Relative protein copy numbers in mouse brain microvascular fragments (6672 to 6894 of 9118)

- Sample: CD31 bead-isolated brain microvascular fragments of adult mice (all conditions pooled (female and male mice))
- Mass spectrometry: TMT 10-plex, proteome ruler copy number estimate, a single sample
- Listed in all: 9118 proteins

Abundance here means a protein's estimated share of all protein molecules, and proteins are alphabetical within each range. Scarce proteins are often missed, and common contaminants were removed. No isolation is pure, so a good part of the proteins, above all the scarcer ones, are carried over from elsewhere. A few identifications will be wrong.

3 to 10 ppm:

| gene | accession | protein name |
| --- | --- | --- |
| 2700049A03Rik | ENSMUSP00000044701.9 | RIKEN cDNA 2700049A03 gene |
| Adcy3 | ENSMUSP00000115644.2 | adenylate cyclase 3 |
| Avl9 | Q80U56 | Late secretory pathway protein AVL9 homolog |
| Bag4 | Q8CI61 | BAG family molecular chaperone regulator 4 |
| Cbx4 | O55187 | E3 SUMO-protein ligase CBX4 |
| Ccpg1 | Q640L3 | Cell cycle progression protein 1 |
| Cep43 | Q66JX5 | Centrosomal protein 43 |
| Cstf2t | Q8C7E9 | Cleavage stimulation factor subunit 2 tau variant |
| Cyp4f13 | ENSMUSP00000074733.7 | cytochrome P450, family 4, subfamily f, polypeptide 13 |
| Dffa | O54786 | DNA fragmentation factor subunit alpha |
| Dnajc19 | ENSMUSP00000113514.2 | DnaJ heat shock protein family (Hsp40) member C19 |
| Dpy19l3 | Q71B07 | Protein C-mannosyl-transferase DPY19L3 |
| Dusp7 | Q91Z46 | Dual specificity protein phosphatase 7 |
| Fmnl2 | A2APV2 | Formin-like protein 2 |
| Gm42715 | ENSMUSP00000139644.2 | predicted gene 42715 |
| Kcnj13 | P86046 | Inward rectifier potassium channel 13 |
| Kdm5a | Q3UXZ9 | Lysine-specific demethylase 5A |
| Madd | ENSMUSP00000107004.2 | MAP-kinase activating death domain |
| Mtco1 | P00397 | Cytochrome c oxidase subunit 1 |
| Nbeal1 | ENSMUSP00000124056.2 | neurobeachin like 1 |
| Nol9 | Q3TZX8 | Polynucleotide 5'-hydroxyl-kinase NOL9 |
| Pias1 | O88907 | E3 SUMO-protein ligase PIAS1 |
| Plekha7 | Q3UIL6 | Pleckstrin homology domain-containing family A member 7 |
| Ralgapa2 | A3KGS3 | Ral GTPase-activating protein subunit alpha-2 |
| Rasgrp3 | ENSMUSP00000092828.5 | RAS, guanyl releasing protein 3 |
| Retsat | ENSMUSP00000134847.2 | retinol saturase (all trans retinol 13,14 reductase) |
| Slc22a18 | ENSMUSP00000056082.6 | solute carrier family 22 (organic cation transporter), member 18 |
| Slc22a5 | Q9Z0E8 | Organic cation/carnitine transporter 2 |
| Slc23a2 | Q9EPR4 | Solute carrier family 23 member 2 |
| Smg1 | Q8BKX6 | Serine/threonine-protein kinase SMG1 |
| Sorl1 | O88307 | Sortilin-related receptor |
| Srfbp1 | Q9CZ91 | Serum response factor-binding protein 1 |
| Stag1 | ENSMUSP00000040724.7 | stromal antigen 1 |
| Tent2 | Q91YI6 | Poly(A) RNA polymerase GLD2 |
| Tle3 | ENSMUSP00000125049.2 | transducin-like enhancer of split 3 |
| Tsen2 | ENSMUSP00000145431.2 | tRNA splicing endonuclease subunit 2 |
| Ttc7 | ENSMUSP00000115351.2 | tetratricopeptide repeat domain 7 |
| Ube3b | Q9ES34 | Ubiquitin-protein ligase E3B |
| Ubtd2 | Q6PGH0 | Ubiquitin domain-containing protein 2 |
| Ulk3 | Q3U3Q1 | Serine/threonine-protein kinase ULK3 |
| Vma22 | Q8VE99 | Vacuolar ATPase assembly protein VMA22 |
| Wdcp | Q6NV72 | WD repeat and coiled-coil-containing protein |
| Zbtb7a | O88939 | Zinc finger and BTB domain-containing protein 7A |
| Zc3h13 | E9Q784 | Zinc finger CCCH domain-containing protein 13 |
| Znf629 | Q6A085 | Zinc finger protein 629 |

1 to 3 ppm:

| gene | protein id | name |
| --- | --- | --- |
| 4933434E20Rik | ENSMUSP00000066840.7 | RIKEN cDNA 4933434E20 gene |
| Abca3 | Q8R420 | Phospholipid-transporting ATPase ABCA3 |
| Abl1 | P00520 | Tyrosine-protein kinase ABL1 |
| Acnat1 | A2AKK5 | Acyl-coenzyme A amino acid N-acyltransferase 1 |
| Actl6a | ENSMUSP00000114317.2 | actin-like 6A |
| Ahr | ENSMUSP00000112137.3 | aryl-hydrocarbon receptor |
| Ankrd50 | ENSMUSP00000122842.2 | ankyrin repeat domain 50 |
| Arhgap4 | ENSMUSP00000120650.2 | Rho GTPase activating protein 4 |
| Arhgef9 | ENSMUSP00000138258.2 | CDC42 guanine nucleotide exchange factor (GEF) 9 |
| Arl4c | P61208 | ADP-ribosylation factor-like protein 4C |
| Arln | Q99M08 | Sarcoplasmic/endoplasmic reticulum calcium ATPase regulator ARLN |
| Arsg | Q3TYD4 | Arylsulfatase G |
| Atp13a3 | Q5XF89 | Polyamine-transporting ATPase 13A3 |
| Atp8b2 | ENSMUSP00000128423.2 | ATPase, class I, type 8B, member 2 |
| Atxn7l3 | A2AWT3 | Ataxin-7-like protein 3 |
| Baz1a | ENSMUSP00000133478.2 | bromodomain adjacent to zinc finger domain 1A |
| Bbs4 | Q8C1Z7 | BBSome complex member BBS4 |
| Bin3 | Q9JI08 | Bridging integrator 3 |
| Birc6 | ENSMUSP00000138270.2 | baculoviral IAP repeat-containing 6 |
| Blnk | ENSMUSP00000112473.2 | B cell linker |
| Bptf | ENSMUSP00000102374.2 | bromodomain PHD finger transcription factor |
| Brpf3 | B2KF05 | Bromodomain and PHD finger-containing protein 3 |
| Cachd1 | ENSMUSP00000095568.3 | cache domain containing 1 |
| Ccdc88c | Q6VGS5 | Protein Daple |
| Cdc42se2 | Q8BGH7 | CDC42 small effector protein 2 |
| Cdk12 | Q14AX6 | Cyclin-dependent kinase 12 |
| Cdk13 | Q69ZA1 | Cyclin-dependent kinase 13 |
| Cdkn2b | P55271 | Cyclin-dependent kinase 4 inhibitor B |
| Cep120 | Q7TSG1 | Centrosomal protein of 120 kDa |
| Ces2b | ENSMUSP00000063005.7 | carboxyesterase 2B |
| Cfb | ENSMUSP00000135304.2 | complement factor B |
| Chst14 | ENSMUSP00000106461.2 | carbohydrate sulfotransferase 14 |
| Ciao3 | Q7TMW6 | Cytosolic iron-sulfur assembly component 3 |
| Clip2 | Q9Z0H8 | CAP-Gly domain-containing linker protein 2 |
| Clstn3 | ENSMUSP00000108142.2 | calsyntenin 3 |
| Cnst | Q8CBC4 | Consortin |
| Col12a1 | ENSMUSP00000112604.2 | collagen, type XII, alpha 1 |
| Cpne4 | Q8BLR2 | Copine-4 |
| Cpt1c | Q8BGD5 | Palmitoyl thioesterase CPT1C |
| Csnk1d | Q9DC28 | Casein kinase I isoform delta |
| Cth | Q8VCN5 | Cystathionine gamma-lyase |
| Cyb5r4 | Q3TDX8 | Cytochrome b5 reductase 4 |
| Cyp2e1 | ENSMUSP00000148090.2 | cytochrome P450, family 2, subfamily e, polypeptide 1 |
| Ddx59 | Q9DBN9 | Probable ATP-dependent RNA helicase DDX59 |
| Dgcr8 | Q9EQM6 | Microprocessor complex subunit DGCR8 |
| Dmxl1 | Q6PNC0 | DmX-like protein 1 |
| Dnaaf9 | Q7TT23 | Dynein axonemal assembly factor 9 |
| Dnmt3a | O88508 | DNA (cytosine-5)-methyltransferase 3A |
| Dock11 | A2AF47 | Dedicator of cytokinesis protein 11 |
| Eif4enif1 | Q9EST3 | Eukaryotic translation initiation factor 4E transporter |
| Ep400 | Q8CHI8 | E1A-binding protein p400 |
| Exosc1 | Q9DAA6 | Exosome complex component CSL4 |
| Fam151b | D3YUE4 | Protein FAM151B |
| Fastkd2 | Q922E6 | FAST kinase domain-containing protein 2, mitochondrial |
| Fhip2b | Q80YR2 | FHF complex subunit HOOK-interacting protein 2B |
| Foxp1 | ENSMUSP00000108954.3 | forkhead box P1 |
| Frmd4b | Q920B0 | FERM domain-containing protein 4B |
| Fsbp | Q8BKE5 | Fibrinogen silencer-binding protein |
| Fv1 | P70213 | Friend virus susceptibility protein 1 |
| Gcnt2 | ENSMUSP00000153207.2 | glucosaminyl (N-acetyl) transferase 2, I-branching enzyme |
| Gemin6 | Q9CX53 | Gem-associated protein 6 |
| Gjb6 | ENSMUSP00000124927.2 | gap junction protein, beta 6 |
| Gtpbp2 | Q3UJK4 | GTP-binding protein 2 |
| Hcfc2 | Q9D968 | Host cell factor 2 |
| Helb | Q6NVF4 | DNA helicase B |
| Hira | Q61666 | Protein HIRA |
| Hmgxb4 | ENSMUSP00000045126.8 | HMG box domain containing 4 |
| Hycc1 | Q6P9N1 | Hyccin |
| Il18 | ENSMUSP00000054591.7 | interleukin 18 |
| Irf5 | P56477 | Interferon regulatory factor 5 |
| Isoc2b | Q9DCC7 | Isochorismatase domain-containing protein 2B |
| Kat6a | ENSMUSP00000038181.7 | K(lysine) acetyltransferase 6A |
| Katnal1 | Q8K0T4 | Katanin p60 ATPase-containing subunit A-like 1 |
| Kctd4 | Q9D7X1 | BTB/POZ domain-containing protein KCTD4 |
| Kctd9 | ENSMUSP00000120440.2 | potassium channel tetramerisation domain containing 9 |
| Kdm1b | Q8CIG3 | Lysine-specific histone demethylase 1B |
| Kif5c | P28738 | Kinesin heavy chain isoform 5C |
| Klf9 | ENSMUSP00000045639.2 | Kruppel-like factor 9 |
| Klhl36 | Q8R124 | Kelch-like protein 36 |
| Kti12 | Q9D1R2 | Protein KTI12 homolog |
| Kxd1 | ENSMUSP00000123438.2 | KxDL motif containing 1 |
| L1cam | ENSMUSP00000099935.4 | L1 cell adhesion molecule |
| Mindy3 | Q9CV28 | Ubiquitin carboxyl-terminal hydrolase MINDY-3 |
| Mpped2 | ENSMUSP00000123267.2 | metallophosphoesterase domain containing 2 |
| Mtus1 | ENSMUSP00000059503.7 | mitochondrial tumor suppressor 1 |
| Nadk | P58058 | NAD kinase |
| Nanp | Q9CPT3 | N-acylneuraminate-9-phosphatase |
| Nat8f1 | ENSMUSP00000158936.2 | N-acetyltransferase 8 (GCN5-related) family member 1 |
| Ncam1 | ENSMUSP00000142331.2 | neural cell adhesion molecule 1 |
| Ncoa2 | ENSMUSP00000069509.7 | nuclear receptor coactivator 2 |
| Neo1 | ENSMUSP00000150600.2 | neogenin |
| Nsd3 | ENSMUSP00000122096.2 | nuclear receptor binding SET domain protein 3 |
| Nt5e | Q61503 | 5'-nucleotidase |
| Ntrk2 | P15209 | BDNF/NT-3 growth factors receptor |
| Nudt18 | ENSMUSP00000154258.2 | nudix hydrolase 18 |
| Pde10a | ENSMUSP00000024647.7 | phosphodiesterase 10A |
| Pde8b | ENSMUSP00000124704.2 | phosphodiesterase 8B |
| Pdp2 | Q504M2 | [Pyruvate dehydrogenase [acetyl-transferring]]-phosphatase 2, mitochondrial |
| Pex1 | Q5BL07 | Peroxisomal ATPase PEX1 |
| Pex26 | Q8BGI5 | Peroxisome assembly protein 26 |
| Pgap4 | Q91YV9 | GPI-N-acetylgalactosamine transferase PGAP4 |
| Pgpep1 | ENSMUSP00000147879.2 | pyroglutamyl-peptidase I |
| Pip5k1a | ENSMUSP00000102851.3 | phosphatidylinositol-4-phosphate 5-kinase, type 1 alpha |
| Plcl2 | Q8K394 | Inactive phospholipase C-like protein 2 |
| Plekha5 | ENSMUSP00000084904.4 | pleckstrin homology domain containing, family A member 5 |
| Plekhm1 | Q7TSI1 | Pleckstrin homology domain-containing family M member 1 |
| Pm20d1 | Q8C165 | N-fatty-acyl-amino acid synthase/hydrolase PM20D1 |
| Pnpo | Q91XF0 | Pyridoxine-5'-phosphate oxidase |
| Polg2 | Q9QZM2 | DNA polymerase subunit gamma-2 |
| Psmg2 | Q9EST4 | Proteasome assembly chaperone 2 |
| Ptpro | ENSMUSP00000144870.2 | protein tyrosine phosphatase, receptor type, O |
| Pwp1 | Q99LL5 | Periodic tryptophan protein 1 homolog |
| Pwwp3a | Q6DID5 | PWWP domain-containing DNA repair factor 3A |
| Qsox2 | Q3TMX7 | Sulfhydryl oxidase 2 |
| Rab11fip5 | ENSMUSP00000145402.2 | RAB11 family interacting protein 5 (class I) |
| Rab9b | Q8BHH2 | Ras-related protein Rab-9B |
| Rabl2 | ENSMUSP00000129221.2 | RAB, member RAS oncogene family-like 2 |
| Ralgps2 | ENSMUSP00000140055.2 | Ral GEF with PH domain and SH3 binding motif 2 |
| Rassf3 | Q99P51 | Ras association domain-containing protein 3 |
| Rb1 | P13405 | Retinoblastoma-associated protein |
| Rbbp6 | P97868 | E3 ubiquitin-protein ligase RBBP6 |
| Rbm45 | Q8BHN5 | RNA-binding protein 45 |
| Rel | ENSMUSP00000099928.4 | reticuloendotheliosis oncogene |
| Rft1 | ENSMUSP00000154050.2 | RFT1 homolog |
| Rfx5 | Q9JL61 | DNA-binding protein Rfx5 |
| Rgs7 | O54829 | Regulator of G-protein signaling 7 |
| Rgs7bp | Q8BQP9 | Regulator of G-protein signaling 7-binding protein |
| Rlim | Q9WTV7 | E3 ubiquitin-protein ligase RLIM |
| Rnd3 | P61588 | Rho-related GTP-binding protein RhoE |
| Rnf220 | Q6PDX6 | E3 ubiquitin-protein ligase Rnf220 |
| Rragd | ENSMUSP00000081799.6 | Ras-related GTP binding D |
| Rufy3 | ENSMUSP00000143302.2 | RUN and FYVE domain containing 3 |
| Sav1 | Q8VEB2 | Protein salvador homolog 1 |
| Sec24c | ENSMUSP00000045955.9 | Sec24 related gene family, member C (S. cerevisiae) |
| Sema3c | Q62181 | Semaphorin-3C |
| Slc30a5 | ENSMUSP00000153587.2 | solute carrier family 30 (zinc transporter), member 5 |
| Slc39a6 | Q8C145 | Zinc transporter ZIP6 |
| Smc6 | Q924W5 | Structural maintenance of chromosomes protein 6 |
| Spacdr | ENSMUSP00000120835.2 | sperm acrosome developmental regulator |
| Spns2 | Q91VM4 | Sphingosine-1-phosphate transporter SPNS2 |
| Spop | Q6ZWS8 | Speckle-type POZ protein |
| Srcin1 | ENSMUSP00000103219.2 | SRC kinase signaling inhibitor 1 |
| Stmn3 | O70166 | Stathmin-3 |
| Suco | Q8C341 | SUN domain-containing ossification factor |
| Sugp1 | Q8CH02 | SURP and G-patch domain-containing protein 1 |
| Syde1 | ENSMUSP00000043085.7 | synapse defective 1, Rho GTPase, homolog 1 (C. elegans) |
| Syt17 | ENSMUSP00000145087.2 | synaptotagmin XVII |
| Taf2 | ENSMUSP00000043733.8 | TATA-box binding protein associated factor 2 |
| Taf4 | ENSMUSP00000153863.2 | TATA-box binding protein associated factor 4 |
| Tfb2m | Q3TL26 | Dimethyladenosine transferase 2, mitochondrial |
| Thada | A8C756 | tRNA (32-2'-O)-methyltransferase regulator THADA |
| Themis2 | Q91YX0 | Protein THEMIS2 |
| Tle4 | Q62441 | Transducin-like enhancer protein 4 |
| Tlnrd1 | Q9ERE8 | Talin rod domain-containing protein 1 |
| Tmco4 | Q91WU4 | Transmembrane and coiled-coil domain-containing protein 4 |
| Tmem120b | ENSMUSP00000124358.2 | transmembrane protein 120B |
| Tomm6 | Q9CQN3 | Mitochondrial import receptor subunit TOM6 homolog |
| Tpp2 | Q64514 | Tripeptidyl-peptidase 2 |
| Traf2 | P39429 | TNF receptor-associated factor 2 |
| Trub1 | Q8C0D0 | Pseudouridylate synthase TRUB1 |
| Tsc1 | Q9EP53 | Hamartin |
| Tspan4 | Q9DCK3 | Tetraspanin-4 |
| Tuba1a | P68369 | Tubulin alpha-1A chain |
| Tubb2a | Q7TMM9 | Tubulin beta-2A chain |
| Ubl7 | Q91W67 | Ubiquitin-like protein 7 |
| Uggt2 | ENSMUSP00000121249.2 | UDP-glucose glycoprotein glucosyltransferase 2 |
| Uvssa | Q9D479 | UV-stimulated scaffold protein A |
| Vstm4 | T1NXB5 | V-set and transmembrane domain-containing protein 4 |
| Wasf1 | Q8R5H6 | Actin-binding protein WASF1 |
| Wdr41 | ENSMUSP00000055145.8 | WD repeat domain 41 |
| Ylpm1 | ENSMUSP00000021670.9 | YLP motif containing 1 |
| Zfp444 | ENSMUSP00000050797.6 | zinc finger protein 444 |
| Zfp644 | ENSMUSP00000108316.2 | zinc finger protein 644 |
| Zmym3 | ENSMUSP00000113049.2 | zinc finger, MYM-type 3 |
| Znf280c | Q6P3Y5 | Zinc finger protein 280C |
| Znf385a | Q8VD12 | Zinc finger protein 385A |
| Znf771 | Q8BJ90 | Zinc finger protein 771 |
| Znrf1 | Q91V17 | E3 ubiquitin-protein ligase ZNRF1 |